Proteome of Bilophila wadsworthia 3.1.6 grown on sulfite and lactate (1 to 393 of 1966)

Bilophila wadsworthia is a strictly anaerobic gut bacterium that respires sulfur compounds and produces hydrogen sulfide. Here cells were grown for two days in a carbonate-buffered mineral medium, with L-lactate as electron donor and inorganic sulfite as terminal electron acceptor. The soluble protein fraction left after bead-beating and removal of debris was analysed.

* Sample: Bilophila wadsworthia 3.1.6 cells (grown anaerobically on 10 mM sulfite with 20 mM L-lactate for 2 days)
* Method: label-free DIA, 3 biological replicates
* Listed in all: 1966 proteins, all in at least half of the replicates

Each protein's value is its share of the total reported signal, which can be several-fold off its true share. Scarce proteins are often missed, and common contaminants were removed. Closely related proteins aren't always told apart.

| id | description | share (%) |
| --- | --- | --- |
| 2563291746 | RNA recognition motif-containing protein | 4.2 |
| 2563290753 | chaperonin GroES | 3.8 |
| 2563292332 | thioredoxin | 2.8 |
| 2563291127 | 4Fe-4S dicluster protein | 2.3 |
| 2563290754 | chaperonin GroEL | 2.2 |
| 2563290928 | dissimilatory sulfite reductase alpha subunit | 2 |
| 2563291313 | dissimilatory sulfite reductase related protein | 1.9 |
| 2563290896 | large subunit ribosomal protein L7/L12 | 1.8 |
| 2563290929 | dissimilatory sulfite reductase beta subunit | 1.7 |
| 2563291565 | DNA-binding protein HU-beta | 1.6 |
| 2563290520 | taurine-pyruvate aminotransferase | 1.5 |
| 2563291328 | cell division protein ZapB | 1.2 |
| 2563290521 | alanine dehydrogenase | 1.1 |
| 2563291457 | branched-chain amino acid transport system substrate-binding protein | 1 |
| 2563292340 | uncharacterized protein | 0.95 |
| 2563290888 | elongation factor Tu | 0.92 |
| 2563293138 | acetate kinase | 0.87 |
| 2563293140 | pyruvate-ferredoxin/flavodoxin oxidoreductase | 0.76 |
| 2563290799 | copper chaperone | 0.7 |
| 2563290519 | sulfoacetaldehyde reductase (NADH) | 0.69 |
| 2563290918 | fructose-bisphosphate aldolase / 2-amino-3,7-dideoxy-D-threo-hept-6-ulosonate synthase | 0.68 |
| 2563291156 | molecular chaperone DnaK | 0.65 |
| 2563290508 | DNA-binding protein HU-beta | 0.65 |
| 2563290048 | Fe-S cluster assembly iron-binding protein IscA | 0.63 |
| 2563290224 | hypothetical protein | 0.57 |
| 2563290920 | nucleotide-binding universal stress UspA family protein | 0.57 |
| 2563291306 | glutamine transport system substrate-binding protein | 0.53 |
| 2563291489 | BMC domain-containing protein | 0.53 |
| 2563289963 | large subunit ribosomal protein L20 | 0.52 |
| 2563292693 | glutathione transport system substrate-binding protein | 0.51 |
| 2563292089 | predicted DNA-binding protein (UPF0251 family) | 0.51 |
| 2563291342 | small subunit ribosomal protein S1 | 0.49 |
| 2563291347 | fructose-bisphosphate aldolase, class II | 0.48 |
| 2563291944 | uncharacterized protein | 0.48 |
| 2563292935 | TRAP-type transport system periplasmic protein | 0.46 |
| 2563293067 | hypothetical protein | 0.46 |
| 2563291142 | dihydroorotate dehydrogenase electron transfer subunit | 0.46 |
| 2563293172 | aldehyde:ferredoxin oxidoreductase | 0.45 |
| 2563290343 | diaminopimelate dehydrogenase | 0.44 |
| 2563290482 | small subunit ribosomal protein S6 | 0.44 |
| 2563290211 | hypothetical protein | 0.44 |
| 2563292343 | ketol-acid reductoisomerase | 0.43 |
| 2563291481 | L-lactate dehydrogenase complex protein LldG | 0.43 |
| 2563290752 | large subunit ribosomal protein L21 | 0.42 |
| 2563292155 | citrate lyase subunit beta / citryl-CoA lyase | 0.42 |
| 2563290429 | alcohol dehydrogenase | 0.41 |
| 2563290760 | uncharacterized protein GlcG (DUF336 family) | 0.41 |
| 2563291298 | rubredoxin | 0.4 |
| 2563292292 | D-methionine transport system substrate-binding protein | 0.4 |
| 2563291376 | glutamate-1-semialdehyde 2,1-aminomutase | 0.39 |
| 2563291889 | acyl carrier protein | 0.39 |
| 2563291903 | phosphate transport system substrate-binding protein | 0.39 |
| 2563291799 | TRAP-type transport system periplasmic protein | 0.37 |
| 2563292085 | hypothetical protein | 0.37 |
| 2563291778 | ribosome recycling factor | 0.36 |
| 2563291297 | rubrerythrin | 0.36 |
| 2563290841 | large subunit ribosomal protein L2 | 0.36 |
| 2563291348 | glyceraldehyde 3-phosphate dehydrogenase (phosphorylating) | 0.35 |
| 2563290843 | large subunit ribosomal protein L4 | 0.35 |
| 2563291382 | S-adenosylmethionine synthetase | 0.34 |
| 2563290036 | superoxide reductase | 0.32 |
| 2563290213 | hypothetical protein | 0.32 |
| 2563293129 | NifU-like protein | 0.31 |
| 2563291461 | large subunit ribosomal protein L25 | 0.3 |
| 2563290768 | ornithine carbamoyltransferase | 0.3 |
| 2563291465 | NADPH-dependent 2,4-dienoyl-CoA reductase/sulfur reductase-like enzyme | 0.3 |
| 2563289694 | tRNA 2-thiouridine synthesizing protein A | 0.28 |
| 2563291200 | polar amino acid transport system substrate-binding protein | 0.28 |
| 2563289997 | branched-chain amino acid transport system substrate-binding protein | 0.28 |
| 2563292000 | hypothetical protein | 0.28 |
| 2563291686 | enolase 1/2/3 | 0.28 |
| 2563293079 | hypothetical protein | 0.28 |
| 2563291767 | adenylosuccinate synthase | 0.28 |
| 2563292335 | hypothetical protein | 0.28 |
| 2563291985 | rubrerythrin | 0.27 |
| 2563290845 | small subunit ribosomal protein S10 | 0.27 |
| 2563291034 | trigger factor | 0.26 |
| 2563292333 | thioredoxin reductase (NADPH) | 0.26 |
| 2563290623 | nucleotide-binding universal stress UspA family protein | 0.26 |
| 2563291760 | hypothetical protein | 0.26 |
| 2563292120 | phosphoglycerate kinase | 0.25 |
| 2563292398 | integration host factor subunit alpha | 0.25 |
| 2563290222 | hypothetical protein | 0.25 |
| 2563290135 | triosephosphate isomerase (TIM) | 0.24 |
| 2563290716 | polyribonucleotide nucleotidyltransferase | 0.24 |
| 2563291132 | DNA polymerase III subunit beta | 0.24 |
| 2563291286 | branched-chain amino acid aminotransferase | 0.24 |
| 2563292501 | bacterioferritin | 0.23 |
| 2563289686 | [NiFe] hydrogenase large subunit | 0.23 |
| 2563290856 | aspartate-semialdehyde dehydrogenase | 0.22 |
| 2563290842 | large subunit ribosomal protein L23 | 0.22 |
| 2563290797 | diaminopimelate decarboxylase | 0.22 |
| 2563290839 | large subunit ribosomal protein L22 | 0.21 |
| 2563290218 | hypothetical protein | 0.21 |
| 2563291141 | dihydroorotate dehydrogenase (NAD+) catalytic subunit | 0.21 |
| 2563291646 | molecular chaperone GrpE | 0.2 |
| 2563292357 | [acyl-carrier-protein] S-malonyltransferase | 0.2 |
| 2563291339 | glycolate dehydrogenase FAD-linked subunit | 0.2 |
| 2563290377 | TRAP-type transport system periplasmic protein | 0.2 |
| 2563291159 | phosphomannomutase / phosphoglucomutase | 0.2 |
| 2563290459 | F-type H+/Na+-transporting ATPase subunit beta | 0.2 |
| 2563293322 | hypothetical protein | 0.2 |
| 2563290461 | F-type H+/Na+-transporting ATPase subunit alpha | 0.2 |
| 2563292371 | 4-hydroxy-tetrahydrodipicolinate reductase | 0.2 |
| 2563292110 | WD40 repeat protein | 0.19 |
| 2563290816 | glyceraldehyde 3-phosphate dehydrogenase (phosphorylating) | 0.19 |
| 2563292355 | hypothetical protein | 0.19 |
| 2563293320 | aldehyde oxidoreductase | 0.19 |
| 2563293148 | adenylate kinase | 0.19 |
| 2563289908 | glycogen synthase | 0.18 |
| 2563291629 | phosphoribosylaminoimidazolecarboxamide formyltransferase / IMP cyclohydrolase | 0.18 |
| 2563290484 | large subunit ribosomal protein L9 | 0.18 |
| 2563290584 | TRAP-type transport system periplasmic protein | 0.18 |
| 2563290505 | isocitrate dehydrogenase | 0.18 |
| 2563291556 | outer membrane protein | 0.18 |
| 2563289907 | alpha-amylase | 0.17 |
| 2563291494 | bacterial microcompartment shell protein | 0.17 |
| 2563289994 | Fur family transcriptional regulator, ferric uptake regulator | 0.17 |
| 2563292542 | class III cytochrome C family protein | 0.16 |
| 2563290483 | small subunit ribosomal protein S18 | 0.16 |
| 2563289964 | large subunit ribosomal protein L35 | 0.16 |
| 2563291119 | catalase | 0.16 |
| 2563291718 | small subunit ribosomal protein S9 | 0.16 |
| 2563290906 | 4-hydroxy-tetrahydrodipicolinate synthase | 0.16 |
| 2563292909 | uncharacterized protein | 0.15 |
| 2563290796 | peptidylprolyl isomerase | 0.15 |
| 2563290836 | large subunit ribosomal protein L29 | 0.15 |
| 2563292954 | type VI secretion system Hcp family effector | 0.15 |
| 2563291689 | uncharacterized membrane protein YadS | 0.15 |
| 2563291924 | predicted amidohydrolase YtcJ | 0.15 |
| 2563289902 | flavodoxin I | 0.14 |
| 2563290046 | enoyl-[acyl-carrier protein] reductase I | 0.14 |
| 2563290875 | alcohol dehydrogenase | 0.14 |
| 2563291044 | 3-isopropylmalate/(R)-2-methylmalate dehydratase small subunit | 0.14 |
| 2563291955 | polar amino acid transport system substrate-binding protein | 0.14 |
| 2563292524 | hypothetical protein | 0.14 |
| 2563290458 | F-type H+-transporting ATPase subunit epsilon | 0.13 |
| 2563290968 | O-acetylhomoserine (thiol)-lyase | 0.13 |
| 2563291744 | transcription elongation factor GreA | 0.13 |
| 2563290917 | 3-dehydroquinate synthase II | 0.13 |
| 2563290825 | large subunit ribosomal protein L15 | 0.13 |
| 2563291211 | perosamine synthetase | 0.13 |
| 2563292674 | 2-iminobutanoate/2-iminopropanoate deaminase | 0.13 |
| 2563291503 | hypothetical protein | 0.13 |
| 2563289945 | cytochrome c | 0.13 |
| 2563291882 | 6,7-dimethyl-8-ribityllumazine synthase | 0.13 |
| 2563291658 | molybdate transport system substrate-binding protein | 0.13 |
| 2563291941 | tryptophan synthase beta chain | 0.12 |
| 2563291239 | hypothetical protein | 0.12 |
| 2563290351 | outer membrane lipoprotein carrier protein | 0.12 |
| 2563291721 | RNA polymerase-binding transcription factor | 0.12 |
| 2563289906 | glycogen phosphorylase/synthase | 0.12 |
| 2563292366 | phospholipid transport system substrate-binding protein | 0.12 |
| 2563292103 | response regulator receiver domain-containing protein | 0.12 |
| 2563291511 | branched-chain amino acid transport system substrate-binding protein | 0.12 |
| 2563293178 | hypothetical protein | 0.12 |
| 2563290503 | peptidyl-prolyl cis-trans isomerase B (cyclophilin B) | 0.12 |
| 2563290120 | transketolase | 0.12 |
| 2563291486 | isethionate sulfite-lyase | 0.12 |
| 2563291305 | polar amino acid transport system substrate-binding protein | 0.11 |
| 2563289712 | ABC-type nitrate/sulfonate/bicarbonate transport system substrate-binding protein | 0.11 |
| 2563289687 | [NiFe] hydrogenase small subunit | 0.11 |
| 2563290698 | nucleotide-binding universal stress UspA family protein | 0.11 |
| 2563291487 | aldehyde dehydrogenase | 0.11 |
| 2563291260 | 4-phytase / acid phosphatase | 0.11 |
| 2563293176 | hypothetical protein | 0.11 |
| 2563291978 | uncharacterized protein | 0.11 |
| 2563291189 | hypothetical protein | 0.11 |
| 2563291995 | hypothetical protein | 0.11 |
| 2563290829 | large subunit ribosomal protein L6 | 0.11 |
| 2563290478 | cyclophilin family peptidyl-prolyl cis-trans isomerase | 0.11 |
| 2563291450 | polar amino acid transport system substrate-binding protein | 0.1 |
| 2563290088 | pyruvate formate-lyase/glycerol dehydratase family glycyl radical enzyme | 0.1 |
| 2563291054 | 3-deoxy-manno-octulosonate cytidylyltransferase (CMP-KDO synthetase) | 0.1 |
| 2563291808 | sulfonate transport system substrate-binding protein | 0.1 |
| 2563290821 | small subunit ribosomal protein S13 | 0.1 |
| 2563290987 | spermidine/putrescine transport system substrate-binding protein | 0.1 |
| 2563290835 | small subunit ribosomal protein S17 | 0.1 |
| 2563292543 | formate dehydrogenase iron-sulfur subunit | 0.1 |
| 2563292163 | UDP-glucose 4-epimerase | 0.1 |
| 2563290038 | flavorubredoxin | 0.1 |
| 2563290631 | UDP-N-acetylglucosamine/UDP-N-acetyl-alpha-D-glucosaminouronate 4-epimerase | 0.1 |
| 2563290994 | hypothetical protein | 0.099 |
| 2563290830 | small subunit ribosomal protein S8 | 0.099 |
| 2563290820 | small subunit ribosomal protein S11 | 0.098 |
| 2563290871 | elongation factor G | 0.098 |
| 2563290872 | small subunit ribosomal protein S7 | 0.098 |
| 2563291784 | small subunit ribosomal protein S2 | 0.097 |
| 2563291610 | adenylosuccinate lyase | 0.096 |
| 2563290422 | outer membrane protein | 0.096 |
| 2563292991 | hemolysin type calcium-binding protein | 0.096 |
| 2563291464 | protein-disulfide isomerase | 0.093 |
| 2563291023 | nickel transport protein | 0.093 |
| 2563290172 | large subunit ribosomal protein L28 | 0.092 |
| 2563290838 | small subunit ribosomal protein S3 | 0.092 |
| 2563291121 | glutamine---fructose-6-phosphate transaminase (isomerizing) | 0.091 |
| 2563291290 | peptidoglycan-associated lipoprotein | 0.091 |
| 2563290763 | preprotein translocase subunit SecA | 0.091 |
| 2563293159 | small subunit ribosomal protein S20 | 0.091 |
| 2563293036 | phosphoglycolate phosphatase | 0.09 |
| 2563293139 | phosphate acetyltransferase | 0.089 |
| 2563290868 | uncharacterized protein DUF6811 | 0.089 |
| 2563292879 | selenium metabolism protein YedF | 0.088 |
| 2563292050 | hypothetical protein | 0.088 |
| 2563290817 | large subunit ribosomal protein L17 | 0.087 |
| 2563291783 | elongation factor Ts | 0.087 |
| 2563291496 | uncharacterized protein | 0.086 |
| 2563290894 | large subunit ribosomal protein L1 | 0.086 |
| 2563291931 | predicted transcriptional regulator | 0.086 |
| 2563290217 | hypothetical protein | 0.085 |
| 2563291430 | ribose 5-phosphate isomerase B | 0.085 |
| 2563290837 | large subunit ribosomal protein L16 | 0.085 |
| 2563290181 | dihydroorotase | 0.085 |
| 2563290190 | uncharacterized protein | 0.085 |
| 2563290982 | nucleoside triphosphate diphosphatase | 0.084 |
| 2563290225 | type III secretion protein W | 0.084 |
| 2563292378 | ribosome hibernation promoting factor | 0.083 |
| 2563293467 | uncharacterized protein DUF3626 | 0.081 |
| 2563291519 | aspartate racemase | 0.081 |
| 2563291505 | 3-isopropylmalate dehydrogenase | 0.08 |
| 2563289689 | hypothetical protein | 0.079 |
| 2563290834 | large subunit ribosomal protein L14 | 0.079 |
| 2563290149 | ABC-type nitrate/sulfonate/bicarbonate transport system substrate-binding protein | 0.079 |
| 2563292094 | multimeric flavodoxin WrbA | 0.079 |
| 2563291792 | glutamate dehydrogenase (NADP+) | 0.078 |
| 2563290602 | ROS/MUCR transcriptional regulator protein | 0.077 |
| 2563290715 | small subunit ribosomal protein S15 | 0.077 |
| 2563292099 | class III cytochrome C family protein | 0.076 |
| 2563290453 | glycine cleavage system H protein | 0.076 |
| 2563290784 | hypothetical protein | 0.076 |
| 2563291270 | presequence protease | 0.075 |
| 2563291082 | 16S rRNA (cytosine967-C5)-methyltransferase | 0.075 |
| 2563291478 | sn-glycerol 3-phosphate transport system substrate-binding protein | 0.074 |
| 2563291212 | 3-deoxy-alpha-D-manno-octulosonate 8-oxidase | 0.074 |
| 2563290751 | large subunit ribosomal protein L27 | 0.074 |
| 2563292872 | peptide/nickel transport system substrate-binding protein | 0.073 |
| 2563291568 | uncharacterized protein | 0.073 |
| 2563291753 | UTP--glucose-1-phosphate uridylyltransferase | 0.073 |
| 2563290143 | phosphoribosylformylglycinamidine synthase subunit PurSL | 0.073 |
| 2563292057 | SEC-C motif domain protein | 0.072 |
| 2563292011 | nitroreductase | 0.072 |
| 2563292054 | EF hand domain-containing protein | 0.071 |
| 2563291413 | bacterioferritin | 0.071 |
| 2563290827 | small subunit ribosomal protein S5 | 0.07 |
| 2563291045 | 3-isopropylmalate/(R)-2-methylmalate dehydratase large subunit | 0.07 |
| 2563292320 | ferredoxin/flavodoxin---NADP+ reductase | 0.07 |
| 2563291394 | integration host factor subunit beta | 0.069 |
| 2563292323 | CBS domain-containing membrane protein | 0.069 |
| 2563290151 | pyridoxal 5'-phosphate synthase pdxS subunit | 0.069 |
| 2563290983 | hydrogenase large subunit | 0.069 |
| 2563289885 | uncharacterized protein DUF6110 | 0.069 |
| 2563290438 | 2,3-bisphosphoglycerate-independent phosphoglycerate mutase | 0.068 |
| 2563292949 | type VI secretion system secreted protein VgrG | 0.068 |
| 2563292760 | hypothetical protein | 0.068 |
| 2563291312 | OmpA-OmpF porin, OOP family | 0.067 |
| 2563289909 | predicted glycogen debranching enzyme | 0.066 |
| 2563292010 | polar amino acid transport system substrate-binding protein | 0.066 |
| 2563292544 | formate dehydrogenase major subunit | 0.065 |
| 2563292123 | serine protease Do | 0.065 |
| 2563290221 | type III secretion system low calcium response chaperone LcrH/SycD | 0.065 |
| 2563291559 | translation initiation factor IF-2 | 0.065 |
| 2563292062 | small subunit ribosomal protein S16 | 0.064 |
| 2563291284 | nucleoid-associated protein EbfC | 0.064 |
| 2563291563 | elongation factor G | 0.064 |
| 2563293134 | metallo-beta-lactamase family protein | 0.064 |
| 2563291124 | tetratricopeptide repeat protein | 0.064 |
| 2563293200 | urease subunit alpha | 0.064 |
| 2563292105 | nucleotide-binding universal stress UspA family protein | 0.063 |
| 2563292321 | glutamate synthase (NADPH) small chain | 0.063 |
| 2563290932 | thioredoxin-dependent peroxiredoxin | 0.063 |
| 2563291634 | citrate (Re)-synthase | 0.062 |
| 2563292403 | hypothetical protein | 0.062 |
| 2563291288 | zinc resistance-associated protein | 0.062 |
| 2563291694 | aspartate aminotransferase-like enzyme | 0.062 |
| 2563291153 | aspartyl-tRNA(Asn)/glutamyl-tRNA(Gln) amidotransferase subunit C | 0.062 |
| 2563290806 | malate dehydrogenase (oxaloacetate-decarboxylating)(NADP+) | 0.061 |
| 2563291887 | glycine hydroxymethyltransferase | 0.061 |
| 2563293154 | peptidyl-prolyl cis-trans isomerase SurA | 0.06 |
| 2563290435 | class III cytochrome C family protein | 0.06 |
| 2563290630 | 3-methyl-2-oxobutanoate hydroxymethyltransferase | 0.06 |
| 2563291440 | predicted metal-binding protein | 0.059 |
| 2563291130 | DNA gyrase subunit A | 0.058 |
| 2563290773 | predicted lipid-binding transport protein (Tim44 family) | 0.058 |
| 2563291422 | uncharacterized protein | 0.057 |
| 2563293361 | K(+)-stimulated pyrophosphate-energized sodium pump | 0.057 |
| 2563290423 | UDP-3-O-[3-hydroxymyristoyl] glucosamine N-acyltransferase | 0.057 |
| 2563292401 | hypothetical protein | 0.057 |
| 2563291868 | tyrosyl-tRNA synthetase | 0.057 |
| 2563292486 | competence protein ComEA | 0.056 |
| 2563291591 | alanyl-tRNA synthetase | 0.056 |
| 2563292399 | acyl-CoA thioesterase I | 0.055 |
| 2563292153 | hypothetical protein | 0.055 |
| 2563291466 | HPt (histidine-containing phosphotransfer) domain-containing protein | 0.055 |
| 2563291318 | molybdopterin synthase catalytic subunit | 0.054 |
| 2563290204 | type III secretion system needle length determinant | 0.054 |
| 2563291560 | transcription termination/antitermination protein NusA | 0.054 |
| 2563290966 | RNA recognition motif-containing protein | 0.054 |
| 2563291508 | phenylacetate-coenzyme A ligase PaaK-like adenylate-forming protein | 0.054 |
| 2563291379 | regulatory protein CII | 0.054 |
| 2563293485 | ABC-type nitrate/sulfonate/bicarbonate transport system substrate-binding protein | 0.054 |
| 2563290052 | N1-aminopropylagmatine ureohydrolase | 0.053 |
| 2563292322 | murein DD-endopeptidase MepM/ murein hydrolase activator NlpD | 0.053 |
| 2563290873 | small subunit ribosomal protein S12 | 0.053 |
| 2563291035 | ATP-dependent Clp protease, protease subunit | 0.053 |
| 2563291072 | heterodisulfide reductase subunit B2 | 0.053 |
| 2563292642 | hypothetical protein | 0.052 |
| 2563290867 | succinyl-diaminopimelate desuccinylase | 0.052 |
| 2563291375 | siroheme decarboxylase | 0.052 |
| 2563291052 | 2-dehydro-3-deoxyglucarate aldolase | 0.052 |
| 2563292224 | iron complex transport system substrate-binding protein | 0.052 |
| 2563290819 | small subunit ribosomal protein S4 | 0.051 |
| 2563290844 | large subunit ribosomal protein L3 | 0.051 |
| 2563291261 | hypothetical protein | 0.051 |
| 2563291096 | hypothetical protein | 0.051 |
| 2563292388 | uncharacterized protein | 0.051 |
| 2563291495 | cobalamin reductase | 0.05 |
| 2563290223 | hypothetical protein | 0.05 |
| 2563291247 | VCBS repeat protein | 0.049 |
| 2563291089 | dTDP-4-amino-4,6-dideoxygalactose transaminase | 0.049 |
| 2563291770 | porphobilinogen synthase | 0.049 |
| 2563291657 | molybdate transport system regulatory protein | 0.049 |
| 2563290832 | large subunit ribosomal protein L5 | 0.049 |
| 2563291202 | carboxyaminopropylagmatine dehydrogenase | 0.049 |
| 2563291176 | [DsrC]-trisulfide reductase subunit O | 0.049 |
| 2563291493 | BMC domain-containing protein | 0.048 |
| 2563292387 | dinuclear metal center YbgI/SA1388 family protein | 0.048 |
| 2563290045 | phosphoribosylaminoimidazole-succinocarboxamide synthase | 0.048 |
| 2563293013 | D-cysteine desulfhydrase | 0.048 |
| 2563292006 | uncharacterized lipoprotein YajG | 0.048 |
| 2563291195 | hypothetical protein | 0.048 |
| 2563291822 | uncharacterized protein (DUF305 family) | 0.048 |
| 2563293151 | Xaa-Pro aminopeptidase | 0.048 |
| 2563292319 | FAD/FMN-containing dehydrogenase | 0.048 |
| 2563290828 | large subunit ribosomal protein L18 | 0.048 |
| 2563292049 | dihydroxy-acid dehydratase | 0.048 |
| 2563290027 | anthranilate synthase component I | 0.048 |
| 2563289920 | branched-chain amino acid transport system substrate-binding protein | 0.047 |
| 2563291444 | stress responsive alpha/beta barrel protein | 0.047 |
| 2563292108 | Fe-S oxidoreductase | 0.047 |
| 2563290449 | aspartyl-tRNA(Asn)/glutamyl-tRNA(Gln) amidotransferase subunit B | 0.046 |
| 2563292643 | Tir chaperone family protein CesT | 0.046 |
| 2563293133 | uncharacterized protein (TIGR00725 family)/uncharacterized protein (TIGR00730 family) | 0.046 |
| 2563291025 | peptidyl-prolyl cis-trans isomerase D | 0.046 |
| 2563290908 | ATP phosphoribosyltransferase | 0.046 |
| 2563290454 | glycine cleavage system T protein (aminomethyltransferase) | 0.046 |
| 2563292075 | TRAP-type C4-dicarboxylate transport system substrate-binding protein | 0.045 |
| 2563292955 | type VI secretion system protein ImpC | 0.045 |
| 2563292007 | seryl-tRNA synthetase | 0.045 |
| 2563293280 | uncharacterized protein DUF2442 | 0.045 |
| 2563291811 | tungstate transport system substrate-binding protein | 0.045 |
| 2563291015 | NADH-quinone oxidoreductase subunit C | 0.044 |
| 2563290826 | large subunit ribosomal protein L30 | 0.044 |
| 2563291479 | glycerophosphoryl diester phosphodiesterase | 0.044 |
| 2563290629 | pantoate--beta-alanine ligase | 0.043 |
| 2563290091 | hypothetical protein | 0.043 |
| 2563291358 | DNA-directed RNA polymerase subunit omega | 0.043 |
| 2563290136 | preprotein translocase subunit SecG | 0.043 |
| 2563290956 | L-2-amino-thiazoline-4-carboxylic acid hydrolase-like protein | 0.043 |
| 2563291705 | acetoin utilization protein AcuB | 0.043 |
| 2563293026 | flavodoxin I | 0.043 |
| 2563290118 | large subunit ribosomal protein L19 | 0.042 |
| 2563291040 | leucyl aminopeptidase | 0.042 |
| 2563291157 | uncharacterized protein | 0.042 |
| 2563290349 | elongation factor P | 0.042 |
| 2563292122 | glutamyl-tRNA synthetase | 0.042 |
| 2563293409 | glutamate carboxypeptidase | 0.042 |
| 2563291880 | leucyl-tRNA synthetase | 0.042 |
| 2563290863 | hypothetical protein | 0.041 |
| 2563290776 | thiazole synthase | 0.041 |
| 2563291067 | superoxide reductase | 0.041 |
| 2563290463 | F-type H+-transporting ATPase subunit b | 0.041 |
| 2563290451 | glycine cleavage system P protein (glycine dehydrogenase) subunit 2 | 0.041 |
| 2563293164 | recombination associated protein RdgC | 0.041 |
| 2563291809 | TRAP-type transport system periplasmic protein | 0.041 |
| 2563293106 | uncharacterized protein (TIGR00156 family) | 0.041 |
| 2563291271 | glc operon protein GlcG | 0.04 |
| 2563290895 | large subunit ribosomal protein L10 | 0.04 |
| 2563291793 | uracil phosphoribosyltransferase | 0.04 |
| 2563290491 | N-acetylornithine carbamoyltransferase | 0.04 |
| 2563291894 | DUF177 domain-containing protein | 0.039 |
| 2563291063 | malate dehydrogenase (oxaloacetate-decarboxylating)(NADP+) | 0.039 |
| 2563292162 | alcohol dehydrogenase class IV | 0.039 |
| 2563293112 | hypothetical protein | 0.039 |
| 2563290323 | glutamate synthase domain-containing protein 2 | 0.039 |
| 2563291107 | arylsulfotransferase ASST | 0.039 |
| 2563290812 | carboxyl-terminal processing protease | 0.038 |
| 2563293377 | NADH-dependent peroxiredoxin subunit C | 0.038 |
| 2563291460 | ribose-phosphate pyrophosphokinase | 0.038 |
| 2563291319 | UDP-N-acetylglucosamine 1-carboxyvinyltransferase | 0.038 |
| 2563290883 | phosphomethylpyrimidine synthase | 0.038 |
| 2563291708 | uncharacterized protein | 0.038 |
| 2563291065 | succinate dehydrogenase flavoprotein subunit | 0.037 |
| 2563290511 | peptide chain release factor 1 | 0.037 |

Both subunits of dissimilatory sulfite reductase (DsrA, DsrB) rank among the most abundant proteins, which fits sulfite serving as the respiratory acceptor. Next to them sit chaperonins GroES and GroEL, thioredoxin, ribosomal proteins and elongation factor Tu, along with lactate-oxidation and fermentation enzymes such as the LldG subunit, pyruvate-ferredoxin oxidoreductase and acetate kinase. Taurine-pyruvate aminotransferase, alanine dehydrogenase and sulfoacetaldehyde reductase, all taurine-degradation enzymes, are also plentiful even without taurine supplied.